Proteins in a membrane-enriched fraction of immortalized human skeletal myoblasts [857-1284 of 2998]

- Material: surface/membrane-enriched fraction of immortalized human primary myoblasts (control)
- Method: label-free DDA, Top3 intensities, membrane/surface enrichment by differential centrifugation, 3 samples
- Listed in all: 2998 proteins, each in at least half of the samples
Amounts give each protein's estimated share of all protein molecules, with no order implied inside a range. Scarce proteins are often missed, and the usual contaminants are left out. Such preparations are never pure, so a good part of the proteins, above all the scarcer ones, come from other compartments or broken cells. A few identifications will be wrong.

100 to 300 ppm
gene,protein,known_location
ABCC4,ATP-binding cassette sub-family C member 4,basolateral cell membrane and apical cell membrane
ACTR2,Actin-related protein 2,cytoplasm and cytoskeleton
ALG5,Dolichyl-phosphate beta-glucosyltransferase,endoplasmic reticulum
ARL1,ADP-ribosylation factor-like protein 1,Golgi and membrane
ARL8A,ADP-ribosylation factor-like protein 8A,late endosome membrane and lysosome
ARPC4,Actin-related protein 2/3 complex subunit 4,cytoplasm and cytoskeleton
ATP5ME,"ATP synthase F(0) complex subunit e, mitochondrial",mitochondrion
ATP5MG,"ATP synthase F(0) complex subunit g, mitochondrial",mitochondrion
ATP6V0C,V-type proton ATPase 16 kDa proteolipid subunit c,cytoplasmic vesicle and clathrin-coated vesicle membrane
AUP1,Lipid droplet-regulating VLDL assembly factor AUP1,endoplasmic reticulum and lipid droplet
BAX,Apoptosis regulator BAX,mitochondrion and cytoplasm
BMPR2,Bone morphogenetic protein receptor type-2,cell membrane
BTF3,Transcription factor BTF3,cytoplasm and nucleus
CALCOCO1,Calcium-binding and coiled-coil domain-containing protein 1,cytoplasm and nucleus
CAMK2D,Calcium/calmodulin-dependent protein kinase type II subunit delta,cell membrane and sarcolemma
CKAP5,Cytoskeleton-associated protein 5,cytoplasm and cytoskeleton
CPNE1,Copine-1,nucleus and cytoplasm
DDR1,Epithelial discoidin domain-containing receptor 1,cell membrane and secreted
EIF3M,Eukaryotic translation initiation factor 3 subunit M,cytoplasm
ELOVL5,Very long chain fatty acid elongase 5,endoplasmic reticulum and cell projection
ERGIC3,Endoplasmic reticulum-Golgi intermediate compartment protein 3,endoplasmic reticulum and Golgi
FKBP5,Peptidyl-prolyl cis-trans isomerase FKBP5,cytoplasm and nucleus
FLII,Protein flightless-1 homolog,nucleus and cytoplasm
FLNB,Filamin-B,cytoplasm and cell cortex
GIT2,ARF GTPase-activating protein GIT2,
GNS,N-acetylglucosamine-6-sulfatase,lysosome
GOSR1,Golgi SNAP receptor complex member 1,Golgi
HNRNPH2,Heterogeneous nuclear ribonucleoprotein H2,nucleus and nucleoplasm
ITGA11,Integrin alpha-11,membrane
ITGA4,Integrin alpha-4,membrane
JPH2,Junctophilin-2,cell membrane and sarcoplasmic reticulum membrane
MACROH2A1,Core histone macro-H2A.1,nucleus and chromosome
MAN1B1,"Endoplasmic reticulum mannosyl-oligosaccharide 1,2-alpha-mannosidase",endoplasmic reticulum
NNT,"NAD(P) transhydrogenase, mitochondrial",mitochondrion
NUDT21,Cleavage and polyadenylation specificity factor subunit 5,nucleus and cytoplasm
ORMDL1,ORM1-like protein 1,endoplasmic reticulum
OSBPL8,Oxysterol-binding protein-related protein 8,endoplasmic reticulum and nucleus
PARVA,Alpha-parvin,cell junction and focal adhesion
PLP2,Proteolipid protein 2,membrane
PRNP,Major prion protein,cell membrane and Golgi
PTPN23,Tyrosine-protein phosphatase non-receptor type 23,nucleus and cytoplasm
RAB8B,Ras-related protein Rab-8B,cell membrane and cytoplasmic vesicle
RABAC1,Prenylated Rab acceptor protein 1,cell membrane and cytoplasm
RAP1A,Ras-related protein Rap-1A,cell membrane and cytoplasm
RETSAT,"All-trans-retinol 13,14-reductase",endoplasmic reticulum
RPL23A,Large ribosomal subunit protein uL23,cytoplasm and nucleus
RPS27L,Ribosomal protein eS27-like,
S100A10,Protein S100-A10,
SCN5A,Sodium channel protein type 5 subunit alpha,cell membrane and cytoplasm
SEC24C,Protein transport protein Sec24C,cytoplasmic vesicle and copii-coated vesicle membrane
SGCA,Alpha-sarcoglycan,cell membrane and sarcolemma
SHC1,SHC-transforming protein 1,cytoplasm and cell junction
SIGMAR1,Sigma non-opioid intracellular receptor 1,nucleus and cytoplasmic vesicle
SLC38A4,Sodium-coupled neutral amino acid transporter 4,cell membrane and cell projection
SNRPD3,Small nuclear ribonucleoprotein Sm D3,cytoplasm and cytosol
SNTB1,Beta-1-syntrophin,cell membrane and sarcolemma
SRP68,Signal recognition particle subunit SRP68,cytoplasm and nucleus
TMEM115,Transmembrane protein 115,Golgi
TNPO1,Transportin-1,cytoplasm and nucleus
TPP1,Tripeptidyl-peptidase 1,lysosome and melanosome
UBA1,Ubiquitin-like modifier-activating enzyme 1,cytoplasm and mitochondrion
UTRN,Utrophin,postsynaptic cell membrane and cytoplasm
VASN,Vasorin,membrane and secreted

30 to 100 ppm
gene,protein,known_location
AAAS,Aladin,nucleus and nuclear pore complex
ABCF1,ATP-binding cassette sub-family F member 1,cytoplasm and nucleus
ABHD17B,Alpha/beta hydrolase domain-containing protein 17B,cell membrane and recycling endosome membrane
ACTR1A,Alpha-centractin,cytoplasm and cytoskeleton
ACVR1,Activin receptor type-1,membrane
ADAM17,Disintegrin and metalloproteinase domain-containing protein 17,cell membrane
ADAR,Double-stranded RNA-specific adenosine deaminase,cytoplasm and nucleus
ADCY9,Adenylate cyclase type 9,cell membrane
AGL,Glycogen debranching enzyme,cytoplasm
AGPAT1,1-acyl-sn-glycerol-3-phosphate acyltransferase alpha,endoplasmic reticulum
AKAP13,A-kinase anchor protein 13,cytoplasm and cytosol
ALDH3B1,Aldehyde dehydrogenase family 3 member B1,cell membrane
ALG1,Chitobiosyldiphosphodolichol beta-mannosyltransferase,endoplasmic reticulum
ALYREF,THO complex subunit 4,nucleus and cytoplasm
AMIGO2,Amphoterin-induced protein 2,cell membrane and nucleus
ANO6,Anoctamin-6,cell membrane
ANP32B,Acidic leucine-rich nuclear phosphoprotein 32 family member B,nucleus and cytoplasm
AP2B1,AP-2 complex subunit beta,cell membrane and membrane
AP3S1,AP-3 complex subunit sigma-1,Golgi and cytoplasmic vesicle membrane
APOL2,Apolipoprotein L2,cytoplasm
ARCN1,Coatomer subunit delta,cytoplasm and Golgi
ARF6,ADP-ribosylation factor 6,cytoplasm and cytosol
ARL15,ADP-ribosylation factor-like protein 15,
ARRDC3,Arrestin domain-containing protein 3,cytoplasm and cell membrane
ATP11C,Phospholipid-transporting ATPase IG,cell membrane and endoplasmic reticulum
ATP13A3,Polyamine-transporting ATPase 13A3,recycling endosome membrane and early endosome membrane
ATP5MK,"ATP synthase F(0) complex subunit k, mitochondrial",mitochondrion
ATP6AP2,Renin receptor,endoplasmic reticulum and lysosome
ATP6V1D,V-type proton ATPase subunit D,membrane and cytoplasmic vesicle
ATP6V1H,V-type proton ATPase subunit H,cytoplasmic vesicle and clathrin-coated vesicle membrane
ATP8B1,Phospholipid-transporting ATPase IC,cell membrane and apical cell membrane
B4GALT4,"Beta-1,4-galactosyltransferase 4",Golgi and secreted
BET1,BET1 homolog,endoplasmic reticulum and Golgi
BET1L,BET1-like protein,Golgi
BMPR1A,Bone morphogenetic protein receptor type-1A,cell membrane and cell surface
BNIP1,Vesicle transport protein SEC20,endoplasmic reticulum and mitochondrion
BNIP3L,BCL2/adenovirus E1B 19 kDa protein-interacting protein 3-like,nucleus and endoplasmic reticulum
BRI3,Membrane protein BRI3,lysosome and cytoplasm
BRI3BP,BRI3-binding protein,mitochondrion
BRIX1,Ribosome biogenesis protein BRX1 homolog,nucleus and nucleolus
BROX,BRO1 domain-containing protein BROX,nucleus
BST1,ADP-ribosyl cyclase/cyclic ADP-ribose hydrolase 2,cell membrane
C1GALT1C1,C1GALT1-specific chaperone 1,membrane
CACYBP,Calcyclin-binding protein,nucleus and cytoplasm
CAD,Multifunctional protein CAD,cytoplasm and nucleus
CAPZA2,F-actin-capping protein subunit alpha-2,
CAPZB,F-actin-capping protein subunit beta,cytoplasm and cytoskeleton
CAV2,Caveolin-2,nucleus and cytoplasm
CAVIN4,Caveolae-associated protein 4,cytoplasm and myofibril
CCDC22,Coiled-coil domain-containing protein 22,endosome and cytoplasm
CCT5,T-complex protein 1 subunit epsilon,cytoplasm and cytoskeleton
CD99,CD99 antigen,membrane
CDH2,Cadherin-2,cell membrane and sarcolemma
CDS2,Phosphatidate cytidylyltransferase 2,endoplasmic reticulum
CEMIP2,Cell surface hyaluronidase CEMIP2,cell membrane
CHCHD3,MICOS complex subunit MIC19,mitochondrion and cytoplasm
CHIC2,Cysteine-rich hydrophobic domain-containing protein 2,cell membrane and cytoplasmic vesicle
CLCN7,H(+)/Cl(-) exchange transporter 7,lysosome
CLPTM1L,Lipid scramblase CLPTM1L,endoplasmic reticulum
CLTA,Clathrin light chain A,cytoplasmic vesicle membrane and membrane
CNN2,Calponin-2,
COPS2,COP9 signalosome complex subunit 2,cytoplasm and nucleus
COPS3,COP9 signalosome complex subunit 3,cytoplasm and nucleus
COPS8,COP9 signalosome complex subunit 8,cytoplasm and nucleus
COPZ1,Coatomer subunit zeta-1,cytoplasm and Golgi
COX4I1,"Cytochrome c oxidase subunit 4 isoform 1, mitochondrial",mitochondrion
COX5B,"Cytochrome c oxidase subunit 5B, mitochondrial",mitochondrion
CSE1L,Exportin-2,cytoplasm and nucleus
CSNK1G3,Casein kinase I isoform gamma-3,cytoplasm
CSRP1,Cysteine and glycine-rich protein 1,nucleus
CUX1,Protein CASP,Golgi
CYC1,"Cytochrome c1, heme protein, mitochondrial",mitochondrion
DCAKD,Dephospho-CoA kinase domain-containing protein,
DCTN1,Dynactin subunit 1,cytoplasm and cytoskeleton
DDX17,Probable ATP-dependent RNA helicase DDX17,nucleus and nucleolus
DEGS1,Sphingolipid delta(4)-desaturase DES1,mitochondrion and endoplasmic reticulum
DHCR24,Delta(24)-sterol reductase,endoplasmic reticulum and Golgi
DHRS1,Dehydrogenase/reductase SDR family member 1,endoplasmic reticulum
DHX15,ATP-dependent RNA helicase DHX15,nucleus and nucleolus
DNAJA2,DnaJ homolog subfamily A member 2,membrane
DNAJB1,DnaJ homolog subfamily B member 1,cytoplasm and nucleus
DNAJB12,DnaJ homolog subfamily B member 12,endoplasmic reticulum and nucleus
DNASE1L1,Deoxyribonuclease-1-like 1,endoplasmic reticulum
DNM2,Dynamin-2,cytoplasm and cytoskeleton
DSTN,Destrin,
EBP,"3-beta-hydroxysteroid-Delta(8),Delta(7)-isomerase",endoplasmic reticulum and nucleus
EEA1,Early endosome antigen 1,cytoplasm and early endosome membrane
EEF1B2,Elongation factor 1-beta,
EFNB1,Ephrin-B1,cell membrane and membrane raft
EI24,Etoposide-induced protein 2.4 homolog,nucleus and cytoplasm
EIF2S1,Eukaryotic translation initiation factor 2 subunit 1,cytoplasm and stress granule
EIF3H,Eukaryotic translation initiation factor 3 subunit H,cytoplasm
EIF4G2,Eukaryotic translation initiation factor 4 gamma 2,
EIF5,Eukaryotic translation initiation factor 5,cytoplasm
EIF5B,Eukaryotic translation initiation factor 5B,cytoplasm
ELAVL1,ELAV-like protein 1,cytoplasm and nucleus
ELMOD2,ELMO domain-containing protein 2,
EMC3,ER membrane protein complex subunit 3,endoplasmic reticulum
EML4,Echinoderm microtubule-associated protein-like 4,cytoplasm and cytoskeleton
EPHB3,Ephrin type-B receptor 3,cell membrane and cell projection
ERBB2,Receptor tyrosine-protein kinase erbB-2,cell membrane and cell projection
ERGIC2,Endoplasmic reticulum-Golgi intermediate compartment protein 2,endoplasmic reticulum and Golgi
ERP29,Endoplasmic reticulum resident protein 29,endoplasmic reticulum and melanosome
F2R,Proteinase-activated receptor 1,cell membrane
FADS1,Acyl-CoA (8-3)-desaturase,endoplasmic reticulum and mitochondrion
FAM114A1,Protein NOXP20,cytoplasm
FAM120A,Constitutive coactivator of PPAR-gamma-like protein 1,cytoplasm and cell membrane
FARP1,"FERM, ARHGEF and pleckstrin domain-containing protein 1",cell membrane and synapse
FASN,Fatty acid synthase,cytoplasm and melanosome
FERMT3,Fermitin family homolog 3,cell projection and podosome
FKBP15,FK506-binding protein 15,cytoplasm and cell projection
FNDC3A,Fibronectin type-III domain-containing protein 3A,Golgi
FNDC3B,Fibronectin type III domain-containing protein 3B,membrane
FUBP3,Far upstream element-binding protein 3,nucleus
FUT8,"Alpha-(1,6)-fucosyltransferase",Golgi
FYN,Tyrosine-protein kinase Fyn,cytoplasm and nucleus
G3BP2,Ras GTPase-activating protein-binding protein 2,cytoplasm and stress granule
GBF1,Golgi-specific brefeldin A-resistance guanine nucleotide exchange factor 1,Golgi and endoplasmic reticulum
GDI2,Rab GDP dissociation inhibitor beta,cytoplasm and membrane
GFPT1,Glutamine--fructose-6-phosphate aminotransferase [isomerizing] 1,
GGCX,Vitamin K-dependent gamma-carboxylase,endoplasmic reticulum
GIPC1,PDZ domain-containing protein GIPC1,cytoplasm and membrane
GJC1,Gap junction gamma-1 protein,cell membrane and cell junction
GLIPR2,Golgi-associated plant pathogenesis-related protein 1,Golgi
GLMP,Glycosylated lysosomal membrane protein,lysosome
GNAI1,Guanine nucleotide-binding protein G(i) subunit alpha-1,nucleus and cytoplasm
GNL3,Guanine nucleotide-binding protein-like 3,nucleus and nucleolus
GOLGA5,Golgin subfamily A member 5,Golgi
GOLGA7,Golgin subfamily A member 7,Golgi
GOLM1,Golgi membrane protein 1,Golgi
GPAA1,GPI-anchor transamidase component GPAA1,endoplasmic reticulum
GPI,Glucose-6-phosphate isomerase,cytoplasm and secreted
GPRC5A,Retinoic acid-induced protein 3,cell membrane and cytoplasmic vesicle membrane
GSK3B,Glycogen synthase kinase-3 beta,cytoplasm and nucleus
GSTK1,Glutathione S-transferase kappa 1,peroxisome
GSTP1,Glutathione S-transferase P,cytoplasm and mitochondrion
H1-2,Histone H1.2,nucleus and chromosome
H1-4,Histone H1.4,nucleus and chromosome
H1-5,Histone H1.5,nucleus and chromosome
H2AC14/H2AC12/H2AC11/…,Histone H2A type 1-J,nucleus and chromosome
H2AZ1/H2AZ2,Histone H2A.Z,nucleus and chromosome
HEXB,Beta-hexosaminidase subunit beta,lysosome and cytoplasmic vesicle
HGSNAT,Heparan-alpha-glucosaminide N-acetyltransferase,lysosome
HIGD1A,"HIG1 domain family member 1A, mitochondrial",mitochondrion
HMOX1,Heme oxygenase 1,endoplasmic reticulum
HNRNPA1,Heterogeneous nuclear ribonucleoprotein A1,nucleus and cytoplasm
HNRNPUL1,Heterogeneous nuclear ribonucleoprotein U-like protein 1,nucleus
HNRNPUL2,Heterogeneous nuclear ribonucleoprotein U-like protein 2,nucleus
HPCAL1,Hippocalcin-like protein 1,membrane
HUWE1,E3 ubiquitin-protein ligase HUWE1,cytoplasm and nucleus
IFITM2,Interferon-induced transmembrane protein 2,cell membrane and lysosome
IFT80/TRIM59,Intraflagellar transport protein 80 homolog,cytoplasm and cytoskeleton
IGF2BP1,Insulin-like growth factor 2 mRNA-binding protein 1,nucleus and cytoplasm
IGF2BP2,Insulin-like growth factor 2 mRNA-binding protein 2,nucleus and cytoplasm
IPO5,Importin-5,cytoplasm and nucleus
IQGAP3,Ras GTPase-activating-like protein IQGAP3,
IST1,IST1 homolog,cytoplasmic vesicle and cytoplasm
JAM3,Junctional adhesion molecule C,cell membrane and cell junction
KANK2,KN motif and ankyrin repeat domain-containing protein 2,cytoplasm and mitochondrion
KCT2,Keratinocyte-associated transmembrane protein 2,membrane
KIAA0319L,Dyslexia-associated protein KIAA0319-like protein,cytoplasmic granule membrane and Golgi
KIF5B,Kinesin-1 heavy chain,cytoplasm and cytoskeleton
LAMTOR4,Ragulator complex protein LAMTOR4,lysosome
LAMTOR5,Ragulator complex protein LAMTOR5,lysosome and cytoplasm
LARP1,La-related protein 1,cytoplasm and cytoplasmic granule
LEMD2,LEM domain-containing protein 2,nucleus and cytoplasm
LETM1,Mitochondrial proton/calcium exchanger protein,mitochondrion
LMNB1,Lamin-B1,nucleus
LRRN4CL,LRRN4 C-terminal-like protein,membrane
MAGT1,Dolichyl-diphosphooligosaccharide--protein glycosyltransferase subunit MAGT1,cell membrane and endoplasmic reticulum
MAN1A2,"Mannosyl-oligosaccharide 1,2-alpha-mannosidase IB",Golgi
MAP1A,Microtubule-associated protein 1A,cytoplasm and cytoskeleton
MAP1LC3B/MAP1LC3B2,Microtubule-associated protein 1 light chain 3 beta,cytoplasmic vesicle and autophagosome membrane
MAP2K1,Dual specificity mitogen-activated protein kinase kinase 1,cytoplasm and cytoskeleton
MAP4K4,Mitogen-activated protein kinase kinase kinase kinase 4,cytoplasm
MAP7D1,MAP7 domain-containing protein 1,cytoplasm and cytoskeleton
MAPRE1,Microtubule-associated protein RP/EB family member 1,cytoplasm and cytoskeleton
MARCKSL1,MARCKS-related protein,cytoplasm and cytoskeleton
MARVELD1,MARVEL domain-containing protein 1,cell membrane and cytoplasm
MBOAT7,Membrane-bound acylglycerophosphatidylinositol O-acyltransferase MBOAT7,endoplasmic reticulum
MCM4,DNA replication licensing factor MCM4,nucleus and chromosome
MCOLN1,Mucolipin-1,late endosome membrane and lysosome
MEAK7,MTOR-associated protein MEAK7,membrane and cytoplasm
MET,Hepatocyte growth factor receptor,membrane and secreted
MGAT5,"Alpha-1,6-mannosylglycoprotein 6-beta-N-acetylglucosaminyltransferase A",Golgi and secreted
MIA3,Transport and Golgi organization protein 1 homolog,endoplasmic reticulum
MIF,Macrophage migration inhibitory factor,secreted and cytoplasm
MPDU1,Mannose-P-dolichol utilization defect 1 protein,membrane
MPZL1,Myelin protein zero-like protein 1,membrane
MTA2,Metastasis-associated protein MTA2,nucleus
MTCH1,Mitochondrial carrier homolog 1,mitochondrion
MTOR,Serine/threonine-protein kinase mTOR,lysosome and endoplasmic reticulum
MTREX,Exosome RNA helicase MTR4,nucleus and nucleoplasm
MYH7,Myosin-7,cytoplasm and myofibril
MYL12A/MYL12B,Myosin regulatory light chain 12A,
MYO1D,Unconventional myosin-Id,cytoplasm and perikaryon
MYO5A,Unconventional myosin-Va,
NAT14,Probable N-acetyltransferase 14,membrane
NBR1,Next to BRCA1 gene 1 protein,cytoplasm and cytoplasmic vesicle
NDUFA4,Cytochrome c oxidase subunit NDUFA4,mitochondrion
NECTIN2,Nectin-2,cell membrane
NOMO2/NOMO3,BOS complex subunit NOMO2,endoplasmic reticulum
NOP56,Nucleolar protein 56,nucleus and nucleolus
NOTCH1,Neurogenic locus notch homolog protein 1,cell membrane and late endosome membrane
NRAS,GTPase NRas,cell membrane and Golgi
NRSN2,Neurensin-2,membrane
NUCB2,Nucleobindin-2,Golgi and membrane
NUMA1,Nuclear mitotic apparatus protein 1,nucleus and nucleoplasm
NUP155,Nuclear pore complex protein Nup155,nucleus and nuclear pore complex
PACSIN2,Protein kinase C and casein kinase substrate in neurons protein 2,cytoplasm and cytoskeleton
PAM,Peptidyl-glycine alpha-amidating monooxygenase,cytoplasmic vesicle and secretory vesicle membrane
PANX1,Pannexin-1,cell membrane and endoplasmic reticulum
PARP4,Protein mono-ADP-ribosyltransferase PARP4,cytoplasm and nucleus
PELP1,"Proline-, glutamic acid- and leucine-rich protein 1",nucleus and nucleolus
PES1,Pescadillo homolog,nucleus and nucleolus
PEX14,Peroxisomal membrane protein PEX14,peroxisome
PFKL,"ATP-dependent 6-phosphofructokinase, liver type",cytoplasm
PHGDH,D-3-phosphoglycerate dehydrogenase,
PI4KA,Phosphatidylinositol 4-kinase alpha,cytoplasm and cell membrane
PICALM,Phosphatidylinositol-binding clathrin assembly protein,cell membrane and membrane
PIK3C2A,Phosphatidylinositol 4-phosphate 3-kinase C2 domain-containing subunit alpha,cell membrane and cytoplasmic vesicle
PKD2,Polycystin-2,cell projection and cilium membrane
PKN2,Serine/threonine-protein kinase N2,cytoplasm and nucleus
PLSCR3,Phospholipid scramblase 3,mitochondrion and nucleus
PPFIBP1,Liprin-beta-1,cytoplasm and cell cortex
PPP6C,Serine/threonine-protein phosphatase 6 catalytic subunit,mitochondrion and cytoplasm
PRDX6,Peroxiredoxin-6,cytoplasm and lysosome
PREB,Guanine nucleotide-exchange factor SEC12,endoplasmic reticulum and nucleus
PRKACA,cAMP-dependent protein kinase catalytic subunit alpha,cytoplasm and cell membrane
PRKCSH,Glucosidase 2 subunit beta,endoplasmic reticulum
PRKDC,DNA-dependent protein kinase catalytic subunit,nucleus and nucleolus
PRPF19,Pre-mRNA-processing factor 19,nucleus and nucleoplasm
PRPF6,Pre-mRNA-processing factor 6,nucleus and nucleoplasm
PSEN1,Presenilin-1,endoplasmic reticulum and Golgi
PTDSS1,Phosphatidylserine synthase 1,endoplasmic reticulum
PTDSS2,Phosphatidylserine synthase 2,endoplasmic reticulum
PTMA,Prothymosin alpha,nucleus
PTPRG,Receptor-type tyrosine-protein phosphatase gamma,membrane
PUF60,Poly(U)-binding-splicing factor PUF60,nucleus
RAB11A,Ras-related protein Rab-11A,cell membrane and endosome membrane
RAB23,Ras-related protein Rab-23,cell membrane and cytoplasm
RAB2B,Ras-related protein Rab-2B,cell membrane and endoplasmic reticulum
RAB43,Ras-related protein Rab-43,cytoplasmic vesicle and phagosome
RAB4A,Ras-related protein Rab-4A,membrane and cytoplasm
RAC2,Ras-related C3 botulinum toxin substrate 2,cytoplasm
RAP2C,Ras-related protein Rap-2c,cytoplasm and recycling endosome membrane
RDH14,Retinol dehydrogenase 14,
RETREG2,Reticulophagy regulator 2,endoplasmic reticulum
RETREG3,Reticulophagy regulator 3,endoplasmic reticulum
RHEB,GTP-binding protein Rheb,endomembrane system and lysosome
RHOB,Rho-related GTP-binding protein RhoB,late endosome membrane and cell membrane
RHOT2,Mitochondrial Rho GTPase 2,mitochondrion
RNF13,E3 ubiquitin-protein ligase RNF13,endoplasmic reticulum and late endosome membrane
RNF130,E3 ubiquitin-protein ligase RNF130,membrane and cytoplasm
RNF149,E3 ubiquitin-protein ligase RNF149,membrane
ROCK1,Rho-associated protein kinase 1,cytoplasm and cytoskeleton
RP2,Protein XRP2,cell membrane and cell projection
RPL37A,Large ribosomal subunit protein eL43,cytoplasm
RPS12,Small ribosomal subunit protein eS12,cytoplasm and nucleus
RUVBL1,RuvB-like 1,nucleus and nucleoplasm
S100A11,Protein S100-A11,cytoplasm and nucleus
SCD,Stearoyl-CoA desaturase,endoplasmic reticulum
SCFD1,Sec1 family domain-containing protein 1,cytoplasm and endoplasmic reticulum
SCRIB,Protein scribble homolog,cell membrane and cell junction
SDF4,45 kDa calcium-binding protein,Golgi and cytoplasm
SEC13,Protein SEC13 homolog,cytoplasmic vesicle and copii-coated vesicle membrane
SEC31A,Protein transport protein Sec31A,cytoplasm and cytoplasmic vesicle
SEC61B,Protein transport protein Sec61 subunit beta,endoplasmic reticulum
SEC62,Translocation protein SEC62,endoplasmic reticulum
SELENOI,Ethanolaminephosphotransferase 1,endoplasmic reticulum
SERINC3,Serine incorporator 3,cell membrane and Golgi
SET,Protein SET,cytoplasm and cytosol
SF3A1,Splicing factor 3A subunit 1,nucleus
SF3A2,Splicing factor 3A subunit 2,nucleus
SGCB,Beta-sarcoglycan,cell membrane and sarcolemma
SGCE,Epsilon-sarcoglycan,cell membrane and sarcolemma
SH3BP4,SH3 domain-binding protein 4,membrane and clathrin-coated pit
SLC12A9,Solute carrier family 12 member 9,cell membrane and lysosome
SLC17A5,Sialin,basolateral cell membrane and cytoplasmic vesicle
SLC20A1,Sodium-dependent phosphate transporter 1,cell membrane
SLC25A1,"Tricarboxylate transport protein, mitochondrial",mitochondrion
SLC25A11,Mitochondrial 2-oxoglutarate/malate carrier protein,mitochondrion
SLC25A4,ADP/ATP translocase 1,mitochondrion and membrane
SLC27A4,Long-chain fatty acid transport protein 4,endoplasmic reticulum
SLC29A1,Equilibrative nucleoside transporter 1,basolateral cell membrane and apical cell membrane
SLC30A1,Proton-coupled zinc antiporter SLC30A1,cell membrane and basolateral cell membrane
SLC35F5,Solute carrier family 35 member F5,membrane
SLC38A1,Sodium-coupled neutral amino acid symporter 1,cell membrane
SLC44A1,Choline transporter-like protein 1,cell membrane and mitochondrion
SLC7A1,High affinity cationic amino acid transporter 1,cell membrane
SLC9A1,Sodium/hydrogen exchanger 1,cell membrane and basolateral cell membrane
SMC2,Structural maintenance of chromosomes protein 2,nucleus and cytoplasm
SMC3,Structural maintenance of chromosomes protein 3,nucleus and chromosome
SMC4,Structural maintenance of chromosomes protein 4,nucleus and cytoplasm
SNRPB,Small nuclear ribonucleoprotein-associated proteins B and B',cytoplasm and cytosol
SNRPD1,Small nuclear ribonucleoprotein Sm D1,cytoplasm and cytosol
SNRPD2,Small nuclear ribonucleoprotein Sm D2,cytoplasm and cytosol
SNTB2,Beta-2-syntrophin,membrane and cytoplasmic vesicle
SNX27,Sorting nexin-27,early endosome membrane and cytoplasm
SNX3,Sorting nexin-3,early endosome and cytoplasmic vesicle
SPCS1,Signal peptidase complex subunit 1,endoplasmic reticulum
SPCS3,Signal peptidase complex subunit 3,endoplasmic reticulum
SPRY4,Protein sprouty homolog 4,cytoplasm and cell projection
SPRYD7,SPRY domain-containing protein 7,
SPTAN1,"Spectrin alpha chain, non-erythrocytic 1",cytoplasm and cytoskeleton
SRI,Sorcin,cytoplasm and sarcoplasmic reticulum membrane
SRP54,Signal recognition particle subunit SRP54,nucleus and cytoplasm
SSB,Lupus La protein,nucleus
ST13/ST13P5,Hsc70-interacting protein,cytoplasm
STIP1,Stress-induced-phosphoprotein 1,cytoplasm and nucleus
STUB1,E3 ubiquitin-protein ligase CHIP,cytoplasm and nucleus
STX16,Syntaxin-16,Golgi and cytoplasm
STX18,Syntaxin-18,endoplasmic reticulum and Golgi
STX5,Syntaxin-5,endoplasmic reticulum and Golgi
STXBP3,Syntaxin-binding protein 3,cytoplasm and cytosol
TACC1,Transforming acidic coiled-coil-containing protein 1,cytoplasm and nucleus
TAGLN,Transgelin,cytoplasm
TARDBP,TAR DNA-binding protein 43,nucleus and cytoplasm
TGFBR1,TGF-beta receptor type-1,cell membrane and cell junction
TM9SF1,Transmembrane 9 superfamily member 1,lysosome and cytoplasmic vesicle
TMBIM1,Protein lifeguard 3,membrane and lysosome
TMCO1,Calcium load-activated calcium channel,endoplasmic reticulum and Golgi
TMED1,Transmembrane emp24 domain-containing protein 1,cell membrane and endoplasmic reticulum
TMED2,Transmembrane emp24 domain-containing protein 2,cytoplasmic vesicle membrane and cytoplasmic vesicle
TMEM127,Transmembrane protein 127,cell membrane and cytoplasm
TMEM192,Transmembrane protein 192,lysosome and late endosome
TMEM200A,Transmembrane protein 200A,membrane
TMEM259,Membralin,endoplasmic reticulum
TMPO,"Lamina-associated polypeptide 2, isoform alpha",nucleus and chromosome
TMTC3,Protein O-mannosyl-transferase TMTC3,membrane and endoplasmic reticulum
TMUB1,Transmembrane and ubiquitin-like domain-containing protein 1,membrane and postsynaptic cell membrane
TNFRSF10D,Tumor necrosis factor receptor superfamily member 10D,membrane
TNFRSF19,Tumor necrosis factor receptor superfamily member 19,membrane
TNK2,Activated CDC42 kinase 1,cell membrane and nucleus
TNS1,Tensin-1,cell surface and cell junction
TNS3,Tensin-3,cell junction and focal adhesion
TPM4,Tropomyosin alpha-4 chain,cytoplasm and cytoskeleton
TRAPPC1,Trafficking protein particle complex subunit 1,Golgi and endoplasmic reticulum
TRPM4,Transient receptor potential cation channel subfamily M member 4,cell membrane and endoplasmic reticulum
TSG101,Tumor susceptibility gene 101 protein,cytoplasm and early endosome membrane
TSPAN9,Tetraspanin-9,membrane
TTN,Titin,cytoplasm and nucleus
TUFM,"Elongation factor Tu, mitochondrial",mitochondrion
TVP23C/TVP23B,Golgi apparatus membrane protein TVP23 homolog C,membrane
UBAC2,Ubiquitin-associated domain-containing protein 2,endoplasmic reticulum
UNC50,Protein unc-50 homolog,nucleus and Golgi
VAC14,Protein VAC14 homolog,endosome membrane and microsome membrane
VMA21,Vacuolar ATPase assembly integral membrane protein VMA21,endoplasmic reticulum and cytoplasmic vesicle
VPS11,Vacuolar protein sorting-associated protein 11 homolog,endosome and late endosome membrane
VPS18,Vacuolar protein sorting-associated protein 18 homolog,late endosome membrane and lysosome
VPS28,Vacuolar protein sorting-associated protein 28 homolog,cell membrane and late endosome membrane
VPS4B,Vacuolar protein sorting-associated protein 4B,late endosome membrane
WASHC5,WASH complex subunit 5,cytoplasm and cytosol
WDR36,WD repeat-containing protein 36,nucleus and nucleolus
WLS,Protein wntless homolog,Golgi and cytoplasmic vesicle membrane
XIRP1,Xin actin-binding repeat-containing protein 1,cell junction and adherens junction
YBX3,Y-box-binding protein 3,cytoplasm and nucleus
YES1,Tyrosine-protein kinase Yes,cell membrane and cytoplasm
YIPF4,Protein YIPF4,Golgi
YIPF5,Protein YIPF5,endoplasmic reticulum and Golgi
YWHAH,14-3-3 protein eta,
ZBTB14,Zinc finger and BTB domain-containing protein 14,nucleus
ZC3HAV1,Zinc finger CCCH-type antiviral protein 1,cytoplasm and nucleus
ZDHHC5,Palmitoyltransferase ZDHHC5,cell membrane and synapse
ZFPL1,Zinc finger protein-like 1,Golgi